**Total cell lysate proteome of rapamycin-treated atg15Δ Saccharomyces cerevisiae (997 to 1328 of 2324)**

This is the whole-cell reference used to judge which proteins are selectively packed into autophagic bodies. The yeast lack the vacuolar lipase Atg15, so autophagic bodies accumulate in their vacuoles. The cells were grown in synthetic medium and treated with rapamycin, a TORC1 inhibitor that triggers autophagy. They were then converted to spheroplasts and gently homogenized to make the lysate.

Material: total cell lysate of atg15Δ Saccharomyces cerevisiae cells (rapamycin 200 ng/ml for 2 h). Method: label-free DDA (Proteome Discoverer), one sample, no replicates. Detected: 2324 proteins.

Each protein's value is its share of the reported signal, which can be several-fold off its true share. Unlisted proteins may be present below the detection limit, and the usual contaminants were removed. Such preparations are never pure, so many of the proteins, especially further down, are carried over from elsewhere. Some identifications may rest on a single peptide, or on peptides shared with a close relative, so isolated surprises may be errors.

Diacylglycerol pyrophosphate phosphatase 1 (DPP1): 52 ppm; Glycolipid 2-alpha-mannosyltransferase (KRE2): 52 ppm; Rhomboid-type serine protease 2 (RBD2): 52 ppm; Small ribosomal subunit protein mS47 (EHD3): 52 ppm; Large ribosomal subunit protein uL30B (RPL7B): 51 ppm; Fatty acid elongase 3 (ELO3): 51 ppm; Lysophospholipase NTE1 (NTE1): 51 ppm; DNA-directed RNA polymerase I subunit RPA135 (RPA135): 51 ppm; Endoplasmic reticulum transmembrane protein 1 (YET1): 51 ppm; High mobility group protein 1 (HMO1): 51 ppm; Ribosome biogenesis protein MAK21 (MAK21): 51 ppm; Cystathionine beta-lyase (STR3): 51 ppm; ATP-dependent helicase ULS1 (ULS1): 51 ppm; ER-derived vesicles protein ERV29 (ERV29): 50 ppm; Translation machinery-associated protein 20 (TMA20): 50 ppm; RNA cytidine acetyltransferase (KRE33): 50 ppm; Phosphoadenosine phosphosulfate reductase (MET16): 50 ppm; High-affinity glucose transporter HXT2 (HXT2): 49 ppm; Rho GDP-dissociation inhibitor (RDI1): 49 ppm; Large ribosomal subunit protein eL14B (RPL14B): 48 ppm; Ubiquitin-conjugating enzyme variant MMS2 (MMS2): 48 ppm.
Large ribosomal subunit protein uL6B (RPL9B): 48 ppm; Palmitoyltransferase AKR1 (AKR1): 48 ppm; V-type proton ATPase subunit e (VMA9): 48 ppm; DNA replication licensing factor MCM3 (MCM3): 48 ppm; Mitogen-activated protein kinase HOG1 (HOG1): 48 ppm; Kynureninase (BNA5): 48 ppm; Peptidyl-prolyl cis-trans isomerase FPR2 (FPR2): 48 ppm; Oxaloacetate tautomerase FMP41, mitochondrial (FMP41): 47 ppm; Protein BCP1 (BCP1): 47 ppm; Protein EMP47 (EMP47): 47 ppm; 26S proteasome regulatory subunit 6B homolog (RPT3): 47 ppm; Cyclin-dependent protein kinase PHO85 (PHO85): 47 ppm; Non-histone chromosomal protein 6B (NHP6B): 47 ppm; Vacuolar transporter chaperone complex subunit 1 (VTC1): 47 ppm; ER membrane protein complex subunit 4 (EMC4): 47 ppm; Suppressor of kinetochore protein 1 (SKP1): 47 ppm; 6-phosphogluconolactonase 4 (SOL4): 46 ppm; Sideroflexin FSF1 (FSF1): 46 ppm; Actin cytoskeleton-regulatory complex protein SLA1 (SLA1): 46 ppm; Calcium/calmodulin-dependent protein kinase II (CMK2): 46 ppm; Mitochondrial inner membrane i-AAA protease supercomplex subunit YME1 (YME1): 46 ppm.
Casein kinase I homolog HRR25 (HRR25): 46 ppm; Methylthioribose-1-phosphate isomerase (MRI1): 46 ppm; Protein HBT1 (HBT1): 46 ppm; Efficient mitochondria targeting-associated protein 19 (EMA19): 46 ppm; Guanine nucleotide-binding protein alpha-1 subunit (GPA1): 45 ppm; Small ribosomal subunit protein eS21B (RPS21B): 45 ppm; Lanosterol 14-alpha demethylase CYP51 (ERG11): 45 ppm; Cytochrome c oxidase subunit 5A, mitochondrial (COX5A): 45 ppm; Methylenetetrahydrofolate reductase 2 (MET13): 45 ppm; Inorganic phosphate transporter PHO86 (PHO86): 45 ppm; ATP synthase subunit delta, mitochondrial (ATP16): 45 ppm; Benzil reductase ((S)-benzoin forming) IRC24 (IRC24): 45 ppm; Uncharacterized trans-sulfuration enzyme YHR112C (YHR112C): 44 ppm; Probable ATP-dependent kinase TDA10 (TDA10): 44 ppm; Alpha-1,3-mannosyltransferase MNN1 (MNN1): 44 ppm; Rab proteins geranylgeranyltransferase component A (MRS6): 44 ppm; Small ribosomal subunit protein eS30B (RPS30B): 44 ppm; Chromatin structure-remodeling complex subunit RSC9 (RSC9): 44 ppm; Mannosyl-oligosaccharide glucosidase (CWH41): 44 ppm; Purine nucleoside phosphorylase (PNP1): 44 ppm; Nuclear polyadenylated RNA-binding protein 4 (HRP1): 44 ppm.
Glycerol-3-phosphate O-acyltransferase 2 (GPT2): 44 ppm; Phosphatidylinositol transfer protein CSR1 (CSR1): 43 ppm; Autophagy-related protein 27 (ATG27): 43 ppm; Importin alpha re-exporter (CSE1): 43 ppm; GTP-binding protein RHO5 (RHO5): 43 ppm; Riboflavin synthase (RIB5): 43 ppm; Protein phosphatase 1 regulatory subunit SDS22 (SDS22): 43 ppm; Carbamoyl phosphate synthase arginine-specific small chain (CPA1): 43 ppm; Protein GCN20 (GCN20): 42 ppm; Phosphoserine phosphatase (SER2): 42 ppm; Importin subunit beta-3 (PSE1): 42 ppm; 5'-AMP-activated protein kinase subunit gamma (SNF4): 42 ppm; Phosphatidylglycerol phospholipase C (PGC1): 42 ppm; Cell division control protein 53 (CDC53): 42 ppm; Succinate dehydrogenase [ubiquinone] flavoprotein subunit 2, mitochondrial (YJL045W): 42 ppm; GTP-binding protein YPT6 (YPT6): 42 ppm; Cell division control protein 12 (CDC12): 42 ppm; V-type proton ATPase subunit F (VMA7): 42 ppm; GTP-binding protein YPT53 (YPT53): 41 ppm; Putative aldehyde dehydrogenase-like protein YHR039C (MSC7): 41 ppm; ER-derived vesicles protein ERV14 (ERV14): 41 ppm.
ER-derived vesicles protein ERV46 (ERV46): 41 ppm; Probable 1,3-beta-glucanosyltransferase GAS3 (GAS3): 41 ppm; Phosphatidylinositol transfer protein SFH5 (SFH5): 41 ppm; Translation machinery-associated protein 10 (TMA10): 41 ppm; Cytochrome b-c1 complex subunit 10, mitochondrial (QCR10): 41 ppm; Glycogen debranching enzyme (GDB1): 41 ppm; Phosphoribosylglycinamide formyltransferase (ADE8): 41 ppm; Eukaryotic translation initiation factor 6 (TIF6): 41 ppm; Protein YIM1 (YIM1): 40 ppm; Monoglyceride lipase (YJU3): 40 ppm; Protein ERP2 (ERP2): 40 ppm; UPF0659 protein YMR090W (YMR090W): 40 ppm; Hydroxyacylglutathione hydrolase, cytoplasmic isozyme (GLO2): 40 ppm; Prolyl 3,4-dihydroxylase TPA1 (TPA1): 40 ppm; Putative inosine-5'-monophosphate dehydrogenase 1 (IMD1): 39 ppm; Mitochondrial import inner membrane translocase subunit TIM50 (TIM50): 39 ppm; Probable dipeptidyl peptidase 3 (YOL057W): 39 ppm; Iron transport multicopper oxidase FET5 (FET5): 39 ppm; ATP synthase subunit e, mitochondrial (TIM11): 39 ppm; Seventh homolog of septin 1 (SHS1): 39 ppm; Ubiquitin-like protein MDY2 (MDY2): 39 ppm.
Glutathione peroxidase-like peroxiredoxin 2 (GPX2): 39 ppm; Dicarboxylic amino acid permease (DIP5): 38 ppm; Cell division control protein 10 (CDC10): 38 ppm; Thioredoxin-3, mitochondrial (TRX3): 38 ppm; Mitochondrial escape protein 2 (YME2): 38 ppm; Uncharacterized peptidase YFR006W (YFR006W): 38 ppm; Protein DOP1 (DOP1): 38 ppm; L-asparaginase 2-1 (ASP3-1): 38 ppm; Protein disulfide-isomerase EUG1 (EUG1): 38 ppm; DNA-directed RNA polymerases I, II, and III subunit RPABC1 (RPB5): 37 ppm; SED5-binding protein 3 (SFB3): 37 ppm; Proteasome subunit beta type-3 (PUP3): 37 ppm; Deoxyuridine 5'-triphosphate nucleotidohydrolase (DUT1): 37 ppm; DnaJ homolog 1, mitochondrial (MDJ1): 37 ppm; Phosphatidylglycerophosphatase GEP4, mitochondrial (GEP4): 37 ppm; Purine-cytosine permease FCY2 (FCY2): 37 ppm; Large ribosomal subunit protein mL40 (MRPL28): 37 ppm; Proteasome component ECM29 (ECM29): 37 ppm; Ubiquitin domain-containing protein DSK2 (DSK2): 36 ppm; Large ribosomal subunit protein eL24B (RPL24B): 36 ppm; Uncharacterized protein YGR117C (YGR117C): 36 ppm.
Retrograde regulation protein 2 (RTG2): 36 ppm; Presequence protease, mitochondrial (CYM1): 36 ppm; Regulation of enolase protein 1 (REE1): 36 ppm; Calmodulin (CMD1): 36 ppm; Dolichyl-diphosphooligosaccharide--protein glycosyltransferase subunit 3 (OST3): 36 ppm; Large ribosomal subunit protein P1A (RPP1A): 36 ppm; NAD(P)H-hydrate epimerase (NNR1): 36 ppm; RNA-binding protein SRO9 (SRO9): 36 ppm; DNA-directed RNA polymerase II subunit RPB4 (RPB4): 35 ppm; Thiosulfate sulfurtransferase RDL2, mitochondrial (RDL2): 35 ppm; Vacuolar amino acid transporter 7 (AVT7): 35 ppm; Protein-lysine N-methyltransferase EFM5 (EFM5): 35 ppm; Chitin biosynthesis protein CHS5 (CHS5): 35 ppm; Actin cytoskeleton-regulatory complex protein PAN1 (PAN1): 35 ppm; DNA-directed RNA polymerase II subunit RPB11 (RPB11): 35 ppm; tRNA-dihydrouridine(20a/20b) synthase [NAD(P)+] (DUS4): 35 ppm; Anion/proton exchange transporter GEF1 (GEF1): 35 ppm; Peroxisome assembly protein 22 (PEX22): 35 ppm; Regulator of calcineurin 2 (RCN2): 35 ppm; Low specificity L-threonine aldolase (GLY1): 35 ppm; Bromodomain-containing factor 1 (BDF1): 34 ppm.
Protein THO1 (THO1): 34 ppm; Cell division control protein 11 (CDC11): 34 ppm; Malate dehydrogenase, cytoplasmic (MDH2): 34 ppm; Pyridoxal phosphate homeostasis protein (YBL036C): 34 ppm; Choline kinase (CKI1): 34 ppm; Pyruvate kinase 2 (PYK2): 34 ppm; Vacuolar calcium ion transporter (VCX1): 34 ppm; Delta(14)-sterol reductase ERG24 (ERG24): 33 ppm; Protein phosphatase 2C homolog 3 (PTC3): 33 ppm; Nucleoporin NUP84 (NUP84): 33 ppm; Oxygen-dependent coproporphyrinogen-III oxidase (HEM13): 33 ppm; Cell morphogenesis protein PAG1 (TAO3): 33 ppm; Myosin-3 (MYO3): 33 ppm; Plasma membrane ATPase 2 (PMA2): 33 ppm; Cytochrome c oxidase subunit 9, mitochondrial (COX9): 33 ppm; Glutathione synthetase GSH2 (GSH2): 33 ppm; Altered inheritance of mitochondria protein 6 (AIM6): 33 ppm; Phosphopantothenate--cysteine ligase CAB2 (CAB2): 33 ppm; ADP-ribosylation factor GTPase-activating protein GCS1 (GCS1): 32 ppm; Histone deacetylase HOS3 (HOS3): 32 ppm; Mitochondrial import inner membrane translocase subunit TIM13 (TIM13): 32 ppm.
Large ribosomal subunit protein bL12m (MNP1): 32 ppm; Glutamate--cysteine ligase (GSH1): 32 ppm; Protein CWH43 (CWH43): 32 ppm; Uridylate kinase (URA6): 32 ppm; Signal recognition particle subunit SRP54 (SRP54): 32 ppm; Nucleoporin NUP133 (NUP133): 32 ppm; Serine/threonine-protein phosphatase PP2A-2 catalytic subunit (PPH22): 31 ppm; Replication factor C subunit 5 (RFC5): 31 ppm; Alpha-ketoglutarate dehydrogenase subunit 4, mitochondrial (YMR31): 31 ppm; H/ACA ribonucleoprotein complex subunit GAR1 (GAR1): 31 ppm; Ubiquitin carboxyl-terminal hydrolase 15 (UBP15): 31 ppm; Transmembrane 9 superfamily member 1 (EMP70): 31 ppm; Glutaredoxin-8 (GRX8): 31 ppm; Vacuolar zinc transporter ZRC1 (ZRC1): 31 ppm; Uncharacterized protein YGR266W (YGR266W): 30 ppm; Serine palmitoyltransferase 1 (LCB1): 30 ppm; Endopolyphosphatase (PPN1): 30 ppm; Ribosome assembly factor MRT4 (MRT4): 30 ppm; AP-1 complex subunit gamma-1 (APL4): 30 ppm; Probable mannosyltransferase KTR4 (KTR4): 30 ppm; Phosphatidylinositol 4,5-bisphosphate-binding protein SLM1 (SLM1): 30 ppm.
Uncharacterized transporter YBR287W (YBR287W): 30 ppm; 2-methoxy-6-polyprenyl-1,4-benzoquinol methylase, mitochondrial (COQ5): 30 ppm; GTP cyclohydrolase 1 (FOL2): 29 ppm; Mannan polymerase complexes subunit MNN9 (MNN9): 29 ppm; Large ribosomal subunit protein eL36A (RPL36A): 29 ppm; Cytochrome c oxidase assembly protein COX20, mitochondrial (COX20): 29 ppm; Dihydroorotase (URA4): 29 ppm; Large ribosomal subunit protein eL31B (RPL31B): 29 ppm; Protein FMP42 (FMP42): 28 ppm; Nicotinamide/nicotinic acid mononucleotide adenylyltransferase 1 (NMA1): 28 ppm; Mitochondrial phosphate carrier protein 2 (PIC2): 28 ppm; DNA-directed RNA polymerases I, II, and III subunit RPABC4 (RPC10): 28 ppm; Actin-related protein 2/3 complex subunit 5 (ARC15): 28 ppm; Nucleus-vacuole junction protein 2 (NVJ2): 28 ppm; Coatomer subunit delta (RET2): 28 ppm; Mitochondrial-processing peptidase subunit beta (MAS1): 28 ppm; Cell wall protein CWP1 (CWP1): 28 ppm; Serine/threonine-protein kinase RCK2 (RCK2): 28 ppm; U3 small nucleolar RNA-associated protein 22 (UTP22): 28 ppm; Peptidyl-prolyl cis-trans isomerase (FPR3): 28 ppm; Low-affinity phosphate transporter PHO91 (PHO91): 28 ppm.
H/ACA ribonucleoprotein complex subunit NHP2 (NHP2): 28 ppm; Hsp90 co-chaperone HCH1 (HCH1): 27 ppm; Phosphatidylinositol transfer protein PDR16 (PDR16): 27 ppm; Isocitrate lyase (ICL1): 27 ppm; 26S proteasome regulatory subunit RPN13 (RPN13): 27 ppm; Protein phosphatase PP2A regulatory subunit B (CDC55): 27 ppm; Uncharacterized protein YLR287C (YLR287C): 27 ppm; Putative oxidoreductase TDA3 (TDA3): 27 ppm; Ubiquinone biosynthesis protein COQ9, mitochondrial (COQ9): 27 ppm; Spermine synthase SPE4 (SPE4): 27 ppm; Anthranilate phosphoribosyltransferase (TRP4): 27 ppm; PMA1 stabilization in the Golgi protein 1 (PSG1): 27 ppm; LOG family protein YJL055W (YJL055W): 27 ppm; Serine/threonine-protein phosphatase 2A 56 kDa regulatory subunit delta isoform (RTS1): 26 ppm; Actin patches distal protein 1 (APD1): 26 ppm; ATP-dependent RNA helicase DBP3 (DBP3): 26 ppm; Phospholipid-transporting ATPase accessory subunit LEM3 (LEM3): 26 ppm; Uncharacterized protein YBR053C (YBR053C): 26 ppm; Cell wall protein ECM33 (ECM33): 26 ppm; Mitochondrial acidic protein MAM33 (MAM33): 26 ppm; 30 kDa heat shock protein (HSP30): 26 ppm.
MICOS complex subunit MIC10 (MIC10): 26 ppm; Plasma membrane iron permease (FTR1): 26 ppm; Transposon Ty1-DR1 Gag polyprotein (TY1A-DR1): 26 ppm; Dol-P-Man:Man(7)GlcNAc(2)-PP-Dol alpha-1,6-mannosyltransferase (ALG12): 26 ppm; [Pyruvate dehydrogenase [acetyl-transferring]]-phosphatase 1, mitochondrial (PTC5): 25 ppm; Small ribosomal subunit protein uS7m (RSM7): 25 ppm; Inosine triphosphate pyrophosphatase (HAM1): 25 ppm; Transcription initiation factor TFIID subunit 14 (TAF14): 25 ppm; Protein YGP1 (YGP1): 25 ppm; Probable 2-methylcitrate dehydratase (PDH1): 25 ppm; Large ribosomal subunit protein mL44 (MRPL3): 25 ppm; Serine/threonine-protein phosphatase 2B catalytic subunit A2 (CMP2): 25 ppm; Sterol esterase TGL1 (TGL1): 25 ppm; Casein kinase I homolog 2 (YCK2): 25 ppm; Signal peptidase complex subunit 3 (SPC3): 25 ppm; Methionine aminopeptidase 2 (MAP2): 25 ppm; C-22 sterol desaturase ERG5 (ERG5): 25 ppm; Diphosphoinositol polyphosphate phosphohydrolase DDP1 (DDP1): 24 ppm; Glutathione S-transferase omega-like 1 (GTO1): 24 ppm; DNA-directed RNA polymerase I subunit RPA49 (RPA49): 24 ppm; 6-phosphogluconolactonase-like protein 2 (SOL2): 24 ppm.
Protein SOP4 (SOP4): 24 ppm; Glucosamine 6-phosphate N-acetyltransferase (GNA1): 24 ppm; U3 small nucleolar RNA-associated protein 10 (UTP10): 24 ppm; Deadenylation-dependent mRNA-decapping factor PAT1 (PAT1): 24 ppm; Probable 26S proteasome regulatory subunit p28 (NAS6): 24 ppm; Probable pseudouridine-5'-phosphatase YKL033W-A (YKL033W-A): 23 ppm; Large ribosomal subunit protein eL37B (RPL37B): 23 ppm; Protein NNF2 (NNF2): 23 ppm; Serine/threonine-protein kinase PTK2/STK2 (PTK2): 23 ppm; cAMP-dependent protein kinase type 2 (TPK2): 23 ppm; Bile pigment transporter 1 (BPT1): 23 ppm; 60S ribosomal export protein NMD3 (NMD3): 23 ppm; LAS seventeen-binding protein 5 (LSB5): 23 ppm; LSM1-LSM7 complex subunit LSM1 (LSM1): 23 ppm; Stress protein DDR48 (DDR48): 23 ppm; 6-phosphogluconolactonase-like protein 1 (SOL1): 23 ppm; H/ACA ribonucleoprotein complex subunit NOP10 (NOP10): 23 ppm; Fatty acid elongase 1 (ELO1): 23 ppm; Translocation protein SEC62 (SEC62): 23 ppm; Inosine-5'-monophosphate dehydrogenase 4 (IMD4): 23 ppm; Large ribosomal subunit protein eL21B (RPL21B): 22 ppm.
Ribose-5-phosphate isomerase (RKI1): 22 ppm; CCR4-associated factor 16 (CAF16): 22 ppm; Protein MSS51, mitochondrial (MSS51): 22 ppm; Phosphate metabolism protein 7 (PHM7): 22 ppm; Nicotinamide/nicotinic acid mononucleotide adenylyltransferase 2 (NMA2): 22 ppm; Mitochondrial import inner membrane translocase subunit TIM23 (TIM23): 22 ppm; ISWI chromatin-remodeling complex ATPase ISW1 (ISW1): 22 ppm; Mitochondrial import receptor subunit TOM22 (TOM22): 22 ppm; Cytosolic iron-sulfur protein assembly protein 1 (CIA1): 22 ppm; Endochitinase (CTS1): 22 ppm; Ribosome assembly protein SQT1 (SQT1): 22 ppm; Uncharacterized protein YLR257W (YLR257W): 22 ppm; Nucleolar protein 13 (NOP13): 22 ppm; Dolichyl-diphosphooligosaccharide--protein glycosyltransferase subunit SWP1 (SWP1): 22 ppm; Tubulin alpha-3 chain (TUB3): 22 ppm; ADP-ribosylation factor GTPase-activating protein GLO3 (GLO3): 22 ppm; LSM complex subunit LSM7 (LSM7): 22 ppm; Spindle pole body component 110 (SPC110): 22 ppm; SUR7 family protein FMP45 (FMP45): 21 ppm; ER membrane protein complex subunit 5 (EMC5): 21 ppm; Calcium permeable stress-gated cation channel 1 (CSC1): 21 ppm.
Glycylpeptide N-tetradecanoyltransferase (NMT1): 21 ppm; Protein MSN5 (MSN5): 21 ppm; Nucleolar complex protein 2 (NOC2): 21 ppm; Protein disulfide-isomerase MPD1 (MPD1): 21 ppm; Delta(24(24(1)))-sterol reductase ERG4 (ERG4): 21 ppm; Ribosome biogenesis protein ERB1 (ERB1): 21 ppm; Arginine--tRNA ligase, mitochondrial (MSR1): 21 ppm; Type 2A phosphatase activator TIP41 (TIP41): 21 ppm; Phosphoglycerate mutase 2 (GPM2): 21 ppm; Casein kinase II subunit beta' (CKB2): 21 ppm; Nuclear migration protein NUM1 (NUM1): 21 ppm; Elongator complex protein 3 (ELP3): 20 ppm; Vacuolar basic amino acid transporter VSB1 (VSB1): 20 ppm; Iron sulfur cluster assembly protein 1, mitochondrial (ISU1): 20 ppm; Iron transport multicopper oxidase FET3 (FET3): 20 ppm; La protein homolog (LHP1): 20 ppm; Protein arginine N-methyltransferase SFM1 (SFM1): 20 ppm; Calcium-transporting ATPase 1 (PMR1): 20 ppm; Glutaredoxin-1 (GRX1): 20 ppm; Succinate dehydrogenase [ubiquinone] cytochrome b subunit, mitochondrial (SDH3): 20 ppm; GTPase-activating protein GYP2 (MDR1): 20 ppm.
Uncharacterized plasma membrane protein YNL194C (YNL194C): 20 ppm; E3 ubiquitin-protein ligase TOM1 (TOM1): 20 ppm; Low-affinity glucose transporter HXT4 (HXT4): 20 ppm; Prephenate dehydrogenase [NADP(+)] (TYR1): 20 ppm; Serine/threonine-protein kinase ATG1 (ATG1): 20 ppm; Protein transport protein SBH2 (SBH2): 20 ppm; MAP-homologous protein 1 (MHP1): 20 ppm; Ribonucleoside-diphosphate reductase large chain 1 (RNR1): 20 ppm; Histone chaperone ASF1 (ASF1): 20 ppm; FK506-binding protein 4 (FPR4): 19 ppm; Transcription elongation factor S-II (DST1): 19 ppm; Mitochondrial 2-oxodicarboxylate carrier 1 (ODC1): 19 ppm; Uncharacterized ABC transporter ATP-binding protein YDR061W (YDR061W): 19 ppm; Fumarate reductase 2 (OSM1): 19 ppm; Vacuolar-sorting protein SNF7 (SNF7): 19 ppm; Metacaspase-1 (MCA1): 19 ppm; Transcriptional regulator URE2 (URE2): 19 ppm.